# Homo sapiens CCDC13 Coiled-coil domain-containing protein 13 [Q8IYE1]

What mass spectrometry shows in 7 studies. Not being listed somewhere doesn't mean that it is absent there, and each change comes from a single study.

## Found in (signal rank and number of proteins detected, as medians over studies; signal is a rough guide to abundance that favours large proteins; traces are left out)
nasal epithelium ALI culture; #1400 of 4300 (1 study)
nasal epithelium ALI culture (Homo sapiens with Severe acute respiratory syndrome coronavirus 2); #1400 of 4300 (1 study)
small airway; #1100 of 2600 (1 study)
bronchoalveolar lavage fluid; #2200 of 4600 (1 study)
honeycomb cyst airway; #2100 of 3500 (1 study)
HUVEC; #3800 of 6500 (1 study)
melanoma; #4500 of 7300 (1 study)

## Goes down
STIL vs FOXJ1-negative epithelium [laser-microdissected epithelial cells from human fallopian tube lesions and high-grade serous carcinoma]: quantified only in FOXJ1 negative (n=8)
fibrotic honeycomb airways vs fibrotic uninvolved airways [airway cells laser-microdissected from human lung tissue sections]: 1.6× (n=10)

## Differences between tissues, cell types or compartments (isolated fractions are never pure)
FOXJ1-positive vs FOXJ1-negative epithelium [laser-microdissected epithelial cells from human fallopian tube lesions and high-grade serous carcinoma]: 3.2× higher (n=25)